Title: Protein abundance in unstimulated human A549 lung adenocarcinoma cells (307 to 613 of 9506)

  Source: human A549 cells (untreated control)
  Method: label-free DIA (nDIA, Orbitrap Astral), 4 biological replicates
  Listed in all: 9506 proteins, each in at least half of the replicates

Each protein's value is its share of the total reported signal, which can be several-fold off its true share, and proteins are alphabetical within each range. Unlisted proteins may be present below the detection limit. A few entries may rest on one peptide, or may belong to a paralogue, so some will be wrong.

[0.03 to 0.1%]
  ABRACL
  ACP1
  ACTR2
  ACTR3
  AHSA1
  AIMP2
  AKR1B10
  AKR1C3
  ALDH2
  ALDH3A1
  ALDOC
  ALYREF
  ANP32A
  APEX1
  APMAP
  ARPC1B
  ARPC5
  ATP1A1
  ATP2A2
  ATP5MG
  ATP5MK
  BANF1
  BLVRA
  BZW1
  CAD
  CALU
  CAND1
  CAP1
  CAPN1
  CAPN2
  CAPRIN1
  CAPZA1
  CAPZB
  CBR1
  CBR3
  CCDC171
  CCT4
  CCT5
  CD44
  CDC37
  CDC42
  CDK1
  CIRBP
  CKAP4
  CLTA
  CLTCL1
  CNDP2
  COPA
  CORO1C
  COTL1
  COX4I1
  COX5A
  COX7A2
  CRYZ
  CSRP1
  CTSD
  CTTN
  CYB5A
  CYB5B
  CYB5R3
  CYCS
  DARS1
  DBI
  DDOST
  DDX17
  DDX21
  DDX39B
  DLST
  DPYSL2
  DSTN
  DTYMK
  DYNC1H1
  ECH1
  EFHD2
  EFTUD2
  EIF1AY
  EIF2S3
  EIF3A
  EIF3B
  EIF3C
  EIF3G
  EIF4B
  EIF4G1
  EIF4H
  EIF5
  EIF5B
  EIF6
  ERP29
  ETF1
  ETFA
  ETFB
  EWSR1
  FABP5
  FASN
  FBL
  FBLL1
  FEN1
  FKBP1A
  FKBP3
  FUBP1
  FUS
  G3BP1
  GARS1
  GART
  GLOD4
  GLUD1
  GNAI1
  GNB2
  GSR
  H1-0
  HADHB
  HARS1
  HDGF
  HMGA1
  HNRNPA0
  HNRNPAB
  HNRNPR
  HPRT1
  HSD17B10
  HSD17B12
  HSP90AB3P
  HSPA4
  HSPH1
  IARS1
  ILF3
  IMPDH2
  IPO7
  IQGAP1
  ITGB1
  JPT1
  JPT2
  KHDRBS1
  KHSRP
  KPNA2
  LDHAL6B
  LMNB1
  LMNB2
  LRPPRC
  LSM3
  LTA4H
  MACROH2A1
  MAP4
  MARCKSL1
  MATR3
  MCM2
  MCM6
  MCM7
  MRPS27
  MYL12B/MYL12A
  MYL3
  MYL6
  MYL9
  MYOF
  NAP1L4
  NDUFA4
  NEDD8
  NHERF1
  NONO
  NPEPPS
  NUDT21
  OLA1
  OTUB1
  PABPC4
  PAICS
  PARK7
  PCNA
  PDAP1
  PDCD5
  PFDN1
  PHGDH
  PLEC
  PLS3
  PPP1CA
  PPP2R1A
  PRDX4
  PRKCSH
  PRKDC
  PRMT1
  PSMA1
  PSMA2
  PSMA3
  PSMA4
  PSMA7
  PSMB1
  PSMB2
  PSMC1
  PSMC3
  PSMC4
  PSMC5
  PSMC6
  PSMD1
  PSMD11
  PSMD14
  PSMD2
  PSMD3
  PSME1
  PSME3
  PTGR1
  RAB10
  RAB2A
  RAB7A
  RAD23B
  RALY
  RARS1
  RBMX
  RCN1
  RPL10
  RPL18A
  RPL23
  RPL30
  RPL32
  RPL34
  RPL36
  RPN1
  RPS21
  RPS26
  RPS27L
  RPS5
  RSL1D1
  RTN4
  RUVBL1
  RUVBL2
  SEPTIN7
  SEPTIN9
  SERBP1
  SET
  SHMT2
  SLC1A5
  SLC2A1
  SLIRP
  SND1
  SNRNP70
  SNRPA
  SNRPA1
  SNRPD1
  SNRPE
  SNRPN
  SP140L
  SPCS1
  SPTAN1
  SRM
  SRP9
  SRSF2
  SRSF4
  SRSF6
  SSBP1
  SSRP1
  ST13
  STRAP
  SUB1
  SUPT16H
  SYNCRIP
  SYNGR2
  TAF15
  TAGLN3
  TFRC
  TGM2
  TLN1
  TMSB4X
  TMX1
  TPM1
  TSN
  TUBA3C/TUBA3D
  TUBB2A
  TUBB3
  TXNDC5
  U2AF2
  UBE2V1
  UGP2
  UQCR10
  UQCRC2
  USP14
  USP5
  VCL
  YWHAG
  YWHAQ
  ZYX

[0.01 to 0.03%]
  ADH5
  ARPC2
  BSG
  CNN2
  COPB2
  DAD1
  EIF2S1
  EIF3J
  GMPS
  HNRNPF
  HNRNPH3
  IDH1
  KATNAL2
  MOB1B
  NASP
  PNP
  PTPA
  RBM3
  RNH1
  RPL39/RPL39P5
  RPS27
  RTCB
  SAR1B
  SF3B1
  SF3B2
  TARS1
  TPT1
  TXNDC17
  UBE2L3
  VAT1